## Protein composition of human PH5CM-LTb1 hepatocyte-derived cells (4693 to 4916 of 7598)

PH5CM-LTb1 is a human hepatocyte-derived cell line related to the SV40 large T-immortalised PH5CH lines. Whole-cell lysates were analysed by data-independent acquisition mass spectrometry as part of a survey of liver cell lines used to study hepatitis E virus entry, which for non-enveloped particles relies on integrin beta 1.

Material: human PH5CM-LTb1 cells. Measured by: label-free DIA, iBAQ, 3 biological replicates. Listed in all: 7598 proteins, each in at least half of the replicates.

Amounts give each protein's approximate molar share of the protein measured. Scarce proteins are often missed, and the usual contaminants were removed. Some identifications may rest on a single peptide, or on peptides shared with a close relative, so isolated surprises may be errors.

| Rank | Gene name | Name | Amount (ppm) | Seen in |
| --- | --- | --- | --- | --- |
| 4693 | FRYL | Protein furry homolog-like | 4.3 | 3/3 |
| 4694 | ATP2B4 | Plasma membrane calcium-transporting ATPase 4 | 4.3 | 3/3 |
| 4695 | CSNK1G3 | Casein kinase I isoform gamma-3 | 4.3 | 3/3 |
| 4696 | TCEAL1 | Transcription elongation factor A protein-like 1 | 4.3 | 3/3 |
| 4697 | KBTBD2 | Kelch repeat and BTB domain-containing protein 2 | 4.3 | 3/3 |
| 4698 | BTAF1 | TATA-binding protein-associated factor 172 | 4.3 | 3/3 |
| 4699 | SKA2 | Spindle and kinetochore-associated protein 2 | 4.3 | 3/3 |
| 4700 | INTS3 | Integrator complex subunit 3 | 4.3 | 3/3 |
| 4701 | LPCAT4 | Lysophospholipid acyltransferase LPCAT4 | 4.3 | 3/3 |
| 4702 | VMA22 | Vacuolar ATPase assembly protein VMA22 | 4.3 | 3/3 |
| 4703 | MTMR1 | Phosphatidylinositol-3-phosphate phosphatase MTMR1 | 4.3 | 3/3 |
| 4704 | APBB1 | Amyloid beta precursor protein binding family B member 1 | 4.3 | 3/3 |
| 4705 | USP36 | Ubiquitin carboxyl-terminal hydrolase 36 | 4.3 | 3/3 |
| 4706 | INTS7 | Integrator complex subunit 7 | 4.3 | 3/3 |
| 4707 | COQ9 | Ubiquinone biosynthesis protein COQ9, mitochondrial | 4.3 | 3/3 |
| 4708 | OSBPL10 | Oxysterol-binding protein-related protein 10 | 4.3 | 3/3 |
| 4709 | ARAP1 | Arf-GAP with Rho-GAP domain, ANK repeat and PH domain-containing protein 1 | 4.3 | 3/3 |
| 4710 | ZBTB8OS | Protein archease | 4.3 | 3/3 |
| 4711 | FBXO3 | F-box only protein 3 | 4.3 | 3/3 |
| 4712 | BCKDK | Branched-chain alpha-ketoacid dehydrogenase kinase | 4.3 | 3/3 |
| 4713 | RASA3 | Ras GTPase-activating protein 3 | 4.3 | 3/3 |
| 4714 | TSPAN31 | Tetraspanin-31 | 4.3 | 3/3 |
| 4715 | GRN | Progranulin | 4.3 | 3/3 |
| 4716 | HSCB | Iron-sulfur cluster co-chaperone protein HscB | 4.2 | 3/3 |
| 4717 | VPS13A | Intermembrane lipid transfer protein VPS13A | 4.2 | 3/3 |
| 4718 | TRAFD1 | TRAF-type zinc finger domain-containing protein 1 | 4.2 | 3/3 |
| 4719 | HDHD2 | Haloacid dehalogenase-like hydrolase domain-containing protein 2 | 4.2 | 3/3 |
| 4720 | ELAVL2 | ELAV-like protein 2 | 4.2 | 3/3 |
| 4721 | TOX3 | TOX high mobility group box family member 3 | 4.2 | 3/3 |
| 4722 | MRM2 | rRNA methyltransferase 2, mitochondrial | 4.2 | 3/3 |
| 4723 | CWC25 | Pre-mRNA-splicing factor CWC25 homolog | 4.2 | 3/3 |
| 4724 | METTL2B | tRNA N(3)-cytidine methyltransferase METTL2B | 4.2 | 3/3 |
| 4725 | TANC1 | Protein TANC1 | 4.2 | 3/3 |
| 4726 | SUFU | Suppressor of fused homolog | 4.2 | 3/3 |
| 4727 | TMEM169 | Transmembrane protein 169 | 4.2 | 3/3 |
| 4728 | RXRB | Retinoic acid receptor RXR-beta | 4.2 | 3/3 |
| 4729 | SMC6 | Structural maintenance of chromosomes protein 6 | 4.2 | 3/3 |
| 4730 | ATP11B | Phospholipid-transporting ATPase IF | 4.2 | 3/3 |
| 4731 | PTPMT1 | Phosphatidylglycerophosphatase and protein-tyrosine phosphatase 1 | 4.2 | 3/3 |
| 4732 | ASL | Argininosuccinate lyase | 4.2 | 3/3 |
| 4733 | MARK3 | MAP/microtubule affinity-regulating kinase 3 | 4.2 | 3/3 |
| 4734 | AKAP10 | A-kinase anchor protein 10, mitochondrial | 4.2 | 3/3 |
| 4735 | STK32C | Serine/threonine-protein kinase 32C | 4.2 | 3/3 |
| 4736 | NPEPL1 | Probable aminopeptidase NPEPL1 | 4.2 | 3/3 |
| 4737 | GOLGA4 | Golgin subfamily A member 4 | 4.2 | 3/3 |
| 4738 | RAC3 | Ras-related C3 botulinum toxin substrate 3 | 4.2 | 3/3 |
| 4739 | GLA | Alpha-galactosidase A | 4.2 | 3/3 |
| 4740 | DDX19B | ATP-dependent RNA helicase DDX19B | 4.2 | 3/3 |
| 4741 | CREBBP | CREB-binding protein | 4.2 | 3/3 |
| 4742 | CD276 | CD276 antigen | 4.2 | 3/3 |
| 4743 | ARHGEF10 | Rho guanine nucleotide exchange factor 10 | 4.2 | 3/3 |
| 4744 | ABCB4 | Phosphatidylcholine translocator ABCB4 | 4.2 | 3/3 |
| 4745 | MED18 | Mediator of RNA polymerase II transcription subunit 18 | 4.2 | 3/3 |
| 4746 | NAF1 | H/ACA ribonucleoprotein complex non-core subunit NAF1 | 4.2 | 3/3 |
| 4747 | MTOR | Serine/threonine-protein kinase mTOR | 4.2 | 3/3 |
| 4748 | COG7 | Conserved oligomeric Golgi complex subunit 7 | 4.2 | 3/3 |
| 4749 | CTIF | CBP80/20-dependent translation initiation factor | 4.2 | 3/3 |
| 4750 | GDAP1 | Ganglioside-induced differentiation-associated protein 1 | 4.2 | 3/3 |
| 4751 | KLF16 | Krueppel-like factor 16 | 4.1 | 3/3 |
| 4752 | PXDN | Peroxidasin homolog | 4.1 | 3/3 |
| 4753 | NUDT19 | Acyl-coenzyme A diphosphatase NUDT19 | 4.1 | 3/3 |
| 4754 | PPOX | Protoporphyrinogen oxidase | 4.1 | 3/3 |
| 4755 | TAF6 | Transcription initiation factor TFIID subunit 6 | 4.1 | 3/3 |
| 4756 | C1orf174 | UPF0688 protein C1orf174 | 4.1 | 3/3 |
| 4757 | ZCCHC3 | Zinc finger CCHC domain-containing protein 3 | 4.1 | 3/3 |
| 4758 | FKBP7 | Peptidyl-prolyl cis-trans isomerase FKBP7 | 4.1 | 3/3 |
| 4759 | SOWAHC | Ankyrin repeat domain-containing protein SOWAHC | 4.1 | 3/3 |
| 4760 | TRIP11 | Thyroid receptor-interacting protein 11 | 4.1 | 3/3 |
| 4761 | ASF1A | Histone chaperone ASF1A | 4.1 | 3/3 |
| 4762 | SEC22A | Vesicle-trafficking protein SEC22a | 4.1 | 3/3 |
| 4763 | TRIM24 | Transcription intermediary factor 1-alpha | 4.1 | 3/3 |
| 4764 | STING1 | Stimulator of interferon genes protein | 4.1 | 3/3 |
| 4765 | TM9SF1 | Transmembrane 9 superfamily member 1 | 4.1 | 3/3 |
| 4766 | SIRT1 | NAD-dependent protein deacetylase sirtuin-1 | 4.1 | 3/3 |
| 4767 | TSC2 | Tuberin | 4.1 | 3/3 |
| 4768 | EMC9 | ER membrane protein complex subunit 9 | 4.1 | 3/3 |
| 4769 | UAP1L1 | UDP-N-acetylhexosamine pyrophosphorylase-like protein 1 | 4.1 | 3/3 |
| 4770 | TYK2 | Non-receptor tyrosine-protein kinase TYK2 | 4.1 | 3/3 |
| 4771 | BHMT | Betaine--homocysteine S-methyltransferase 1 | 4.1 | 3/3 |
| 4772 | PWWP2A | PWWP domain-containing protein 2A | 4.1 | 3/3 |
| 4773 | ITGA6 | Integrin alpha-6 | 4.1 | 3/3 |
| 4774 | TIMM17B | Mitochondrial import inner membrane translocase subunit Tim17-B | 4.1 | 3/3 |
| 4775 | RIOX1 | Ribosomal oxygenase 1 | 4.1 | 3/3 |
| 4776 | UQCC1 | Ubiquinol-cytochrome c reductase complex assembly factor 1 | 4.1 | 3/3 |
| 4777 | TAF4 | Transcription initiation factor TFIID subunit 4 | 4.1 | 3/3 |
| 4778 | MRPL35 | Large ribosomal subunit protein bL35m | 4.1 | 3/3 |
| 4779 | INTS9 | Integrator complex subunit 9 | 4.1 | 3/3 |
| 4780 | CHURC1 | Protein Churchill | 4.1 | 3/3 |
| 4781 | TNIP1 | TNFAIP3-interacting protein 1 | 4.1 | 3/3 |
| 4782 | PAIP2 | Polyadenylate-binding protein-interacting protein 2 | 4.1 | 3/3 |
| 4783 | TBC1D5 | TBC1 domain family member 5 | 4.1 | 3/3 |
| 4784 | FAM120C | Constitutive coactivator of PPAR-gamma-like protein 2 | 4.1 | 3/3 |
| 4785 | GCFC2 | Intron Large complex component GCFC2 | 4.1 | 3/3 |
| 4786 | EEFSEC | Selenocysteine-specific elongation factor | 4.1 | 3/3 |
| 4787 | RASAL2 | Ras GTPase-activating protein nGAP | 4.1 | 3/3 |
| 4788 | TMEM260 | Protein O-mannosyl-transferase TMEM260 | 4.1 | 2/3 |
| 4789 | DNAJC5 | DnaJ homolog subfamily C member 5 | 4.1 | 3/3 |
| 4790 | CXXC1 | CXXC-type zinc finger protein 1 | 4.1 | 3/3 |
| 4791 | WDR48 | WD repeat-containing protein 48 | 4.1 | 3/3 |
| 4792 | DGCR8 | Microprocessor complex subunit DGCR8 | 4.1 | 3/3 |
| 4793 | ZCRB1 | Zinc finger CCHC-type and RNA-binding motif-containing protein 1 | 4.1 | 3/3 |
| 4794 | SRBD1 | S1 RNA-binding domain-containing protein 1 | 4.1 | 3/3 |
| 4795 | TAF6L | TAF6-like RNA polymerase II p300/CBP-associated factor-associated factor 65 kDa subunit 6L | 4.1 | 3/3 |
| 4796 | COG2 | Conserved oligomeric Golgi complex subunit 2 | 4.1 | 3/3 |
| 4797 | REEP6 | Receptor expression-enhancing protein 6 | 4 | 3/3 |
| 4798 | IMPA2 | Inositol monophosphatase 2 | 4 | 3/3 |
| 4799 | ELP2 | Elongator complex protein 2 | 4 | 3/3 |
| 4800 | QRSL1 | Glutamyl-tRNA(Gln) amidotransferase subunit A, mitochondrial | 4 | 3/3 |
| 4801 | INTS12 | Integrator complex subunit 12 | 4 | 3/3 |
| 4802 | ZMYM3 | Zinc finger MYM-type protein 3 | 4 | 3/3 |
| 4803 | LRRC8A | Volume-regulated anion channel subunit LRRC8A | 4 | 3/3 |
| 4804 | NPC1 | NPC intracellular cholesterol transporter 1 | 4 | 3/3 |
| 4805 | CIT | Citron Rho-interacting kinase | 4 | 3/3 |
| 4806 | LIMD2 | LIM domain-containing protein 2 | 4 | 3/3 |
| 4807 | MARS2 | Methionine--tRNA ligase, mitochondrial | 4 | 3/3 |
| 4808 | CCDC127 | Coiled-coil domain-containing protein 127 | 4 | 3/3 |
| 4809 | NME4 | Nucleoside diphosphate kinase, mitochondrial | 4 | 3/3 |
| 4810 | ERLEC1 | Endoplasmic reticulum lectin 1 | 4 | 3/3 |
| 4811 | TCF25 | Ribosome quality control complex subunit TCF25 | 4 | 3/3 |
| 4812 | VKORC1 | Vitamin K epoxide reductase complex subunit 1 | 4 | 3/3 |
| 4813 | TMEM63A | Mechanosensitive cation channel TMEM63A | 4 | 3/3 |
| 4814 | FMNL2 | Formin-like protein 2 | 4 | 3/3 |
| 4815 | ANAPC10 | Anaphase-promoting complex subunit 10 | 4 | 3/3 |
| 4816 | ZNF768 | Zinc finger protein 768 | 4 | 3/3 |
| 4817 | ZNF579 | Zinc finger protein 579 | 4 | 3/3 |
| 4818 | DPH1 | 2-(3-amino-3-carboxypropyl)histidine synthase subunit 1 | 4 | 3/3 |
| 4819 | GPAT4 | Glycerol-3-phosphate acyltransferase 4 | 4 | 3/3 |
| 4820 | ARRDC1 | Arrestin domain-containing protein 1 | 4 | 3/3 |
| 4821 | DPY30 | Protein dpy-30 homolog | 4 | 3/3 |
| 4822 | TCP11L1 | T-complex protein 11-like protein 1 | 4 | 3/3 |
| 4823 | TGOLN2 | Trans-Golgi network integral membrane protein 2 | 4 | 3/3 |
| 4824 | EEF1AKMT4 | EEF1A lysine methyltransferase 4 | 4 | 3/3 |
| 4825 | NCAPG2 | Condensin-2 complex subunit G2 | 4 | 3/3 |
| 4826 | ACBD5 | Acyl-CoA-binding domain-containing protein 5 | 4 | 3/3 |
| 4827 | PPP1R9B | Neurabin-2 | 4 | 3/3 |
| 4828 | ZC3HAV1L | Zinc finger CCCH-type antiviral protein 1-like | 4 | 3/3 |
| 4829 | REL | Proto-oncogene c-Rel | 4 | 3/3 |
| 4830 | RAB27B | Ras-related protein Rab-27B | 4 | 3/3 |
| 4831 | ISG20L2 | Interferon-stimulated 20 kDa exonuclease-like 2 | 3.9 | 3/3 |
| 4832 | USP28 | Ubiquitin carboxyl-terminal hydrolase 28 | 3.9 | 3/3 |
| 4833 | TENT4B | Terminal nucleotidyltransferase 4B | 3.9 | 3/3 |
| 4834 | TIMP3 | Metalloproteinase inhibitor 3 | 3.9 | 3/3 |
| 4835 | PDPK1 | 3-phosphoinositide-dependent protein kinase 1 | 3.9 | 3/3 |
| 4836 | CLIC6 | Chloride intracellular channel protein 6 | 3.9 | 3/3 |
| 4837 | STAMBPL1 | AMSH-like protease | 3.9 | 3/3 |
| 4838 | DPH5 | Diphthine methyl ester synthase | 3.9 | 3/3 |
| 4839 | COX15 | Heme A synthase COX15 | 3.9 | 3/3 |
| 4840 | AFF4 | AF4/FMR2 family member 4 | 3.9 | 3/3 |
| 4841 | SLC33A1 | Acetyl-coenzyme A transporter 1 | 3.9 | 3/3 |
| 4842 | FOSL2 | Fos-related antigen 2 | 3.9 | 3/3 |
| 4843 | KATNB1 | Katanin p80 WD40 repeat-containing subunit B1 | 3.9 | 3/3 |
| 4844 | CEP44 | Centrosomal protein of 44 kDa | 3.9 | 3/3 |
| 4845 | ZC3H7A | Zinc finger CCCH domain-containing protein 7A | 3.9 | 3/3 |
| 4846 | CCDC80 | Coiled-coil domain-containing protein 80 | 3.9 | 3/3 |
| 4847 | SMARCAD1 | SWI/SNF-related matrix-associated actin-dependent regulator of chromatin subfamily A containing DEAD/H box 1 | 3.9 | 3/3 |
| 4848 | PGGT1B | Geranylgeranyl transferase type-1 subunit beta | 3.9 | 3/3 |
| 4849 | MOSPD2 | Motile sperm domain-containing protein 2 | 3.9 | 3/3 |
| 4850 | TFCP2 | Alpha-globin transcription factor CP2 | 3.9 | 3/3 |
| 4851 | GPATCH8 | G patch domain-containing protein 8 | 3.9 | 3/3 |
| 4852 | TMX4 | Thioredoxin-related transmembrane protein 4 | 3.9 | 3/3 |
| 4853 | PIP5K1A | Phosphatidylinositol 4-phosphate 5-kinase type-1 alpha | 3.9 | 3/3 |
| 4854 | ANO6 | Anoctamin-6 | 3.9 | 3/3 |
| 4855 | CLSPN | Claspin | 3.9 | 3/3 |
| 4856 | BAZ2A | Bromodomain adjacent to zinc finger domain protein 2A | 3.9 | 3/3 |
| 4857 | PARP4 | Protein mono-ADP-ribosyltransferase PARP4 | 3.9 | 3/3 |
| 4858 | GSPT2 | Eukaryotic peptide chain release factor GTP-binding subunit ERF3B | 3.9 | 3/3 |
| 4859 | WDR45B | WD repeat domain phosphoinositide-interacting protein 3 | 3.9 | 3/3 |
| 4860 | OSBPL2 | Oxysterol-binding protein-related protein 2 | 3.9 | 3/3 |
| 4861 | HTRA2 | Serine protease HTRA2, mitochondrial | 3.9 | 3/3 |
| 4862 | ENG | Endoglin | 3.9 | 3/3 |
| 4863 | CLN5 | Bis(monoacylglycero)phosphate synthase CLN5 | 3.9 | 3/3 |
| 4864 | GLRX2 | Glutaredoxin-2, mitochondrial | 3.9 | 3/3 |
| 4865 | WDR81 | WD repeat-containing protein 81 | 3.9 | 3/3 |
| 4866 | EIF1B | Eukaryotic translation initiation factor 1b | 3.8 | 3/3 |
| 4867 | FRMD6 | FERM domain-containing protein 6 | 3.8 | 3/3 |
| 4868 | ZDHHC5 | Palmitoyltransferase ZDHHC5 | 3.8 | 3/3 |
| 4869 | TSC22D4 | TSC22 domain family protein 4 | 3.8 | 3/3 |
| 4870 | TMEM184C | Transmembrane protein 184C | 3.8 | 3/3 |
| 4871 | ERCC1 | DNA excision repair protein ERCC-1 | 3.8 | 3/3 |
| 4872 | BCR | Breakpoint cluster region protein | 3.8 | 3/3 |
| 4873 | INTS4 | Integrator complex subunit 4 | 3.8 | 3/3 |
| 4874 | AKT2 | RAC-beta serine/threonine-protein kinase | 3.8 | 3/3 |
| 4875 | CDAN1 | Codanin-1 | 3.8 | 3/3 |
| 4876 | SLC35A2 | UDP-galactose translocator | 3.8 | 3/3 |
| 4877 | NR2C2 | Nuclear receptor subfamily 2 group C member 2 | 3.8 | 3/3 |
| 4878 | TRAPPC13 | Trafficking protein particle complex subunit 13 | 3.8 | 3/3 |
| 4879 | TMEM126B | Complex I assembly factor TMEM126B, mitochondrial | 3.8 | 3/3 |
| 4880 | NLRX1 | NLR family member X1 | 3.8 | 3/3 |
| 4881 | NES | Nestin | 3.8 | 3/3 |
| 4882 | SERPING1 | Plasma protease C1 inhibitor | 3.8 | 3/3 |
| 4883 | MTG2 | Mitochondrial ribosome-associated GTPase 2 | 3.8 | 3/3 |
| 4884 | CCNH | Cyclin-H | 3.8 | 3/3 |
| 4885 | SMYD5 | Protein-lysine N-trimethyltransferase SMYD5 | 3.8 | 3/3 |
| 4886 | HSD17B8 | (3R)-3-hydroxyacyl-CoA dehydrogenase | 3.8 | 3/3 |
| 4887 | FAM50B | Protein FAM50B | 3.8 | 3/3 |
| 4888 | CDKN2AIPNL | CDKN2AIP N-terminal-like protein | 3.8 | 3/3 |
| 4889 | KAT7 | Histone acetyltransferase KAT7 | 3.8 | 3/3 |
| 4890 | STAT6 | Signal transducer and activator of transcription 6 | 3.8 | 3/3 |
| 4891 | KIF15 | Kinesin-like protein KIF15 | 3.8 | 3/3 |
| 4892 | CCDC117 | Coiled-coil domain-containing protein 117 | 3.8 | 3/3 |
| 4893 | YOD1 | Ubiquitin thioesterase OTU1 | 3.8 | 3/3 |
| 4894 | KLHDC4 | Kelch domain-containing protein 4 | 3.8 | 3/3 |
| 4895 | Mgu | Uroporphyrinogen-III synthase | 3.8 | 3/3 |
| 4896 | SCARF2 | Scavenger receptor class F member 2 | 3.8 | 3/3 |
| 4897 | JMY | Junction-mediating and -regulatory protein | 3.8 | 3/3 |
| 4898 | ASCC3 | Activating signal cointegrator 1 complex subunit 3 | 3.8 | 3/3 |
| 4899 | TOP3A | DNA topoisomerase 3-alpha | 3.8 | 3/3 |
| 4900 | TBL1X | F-box-like/WD repeat-containing protein TBL1X | 3.8 | 3/3 |
| 4901 | POLRMT | DNA-directed RNA polymerase, mitochondrial | 3.8 | 3/3 |
| 4902 | CNTNAP1 | Contactin-associated protein 1 | 3.7 | 3/3 |
| 4903 | TRPT1 | tRNA 2'-phosphotransferase 1 | 3.7 | 3/3 |
| 4904 | C19orf25 | UPF0449 protein C19orf25 | 3.7 | 3/3 |
| 4905 | OSGEPL1 | tRNA N6-adenosine threonylcarbamoyltransferase, mitochondrial | 3.7 | 3/3 |
| 4906 | RASSF8 | Ras association domain-containing protein 8 | 3.7 | 3/3 |
| 4907 | RPAP1 | RNA polymerase II-associated protein 1 | 3.7 | 3/3 |
| 4908 | NCOR1 | Nuclear receptor corepressor 1 | 3.7 | 3/3 |
| 4909 | NFRKB | Nuclear factor related to kappa-B-binding protein | 3.7 | 3/3 |
| 4910 | BOLA3 | BolA-like protein 3 | 3.7 | 3/3 |
| 4911 | NAB2 | NGFI-A-binding protein 2 | 3.7 | 3/3 |
| 4912 | ARHGEF16 | Rho guanine nucleotide exchange factor 16 | 3.7 | 3/3 |
| 4913 | MX1 | Interferon-induced GTP-binding protein Mx1 | 3.7 | 3/3 |
| 4914 | NSD3 | Histone-lysine N-methyltransferase NSD3 | 3.7 | 3/3 |
| 4915 | LLGL2 | LLGL scribble cell polarity complex component 2 | 3.7 | 3/3 |
| 4916 | MED27 | Mediator of RNA polymerase II transcription subunit 27 | 3.7 | 3/3 |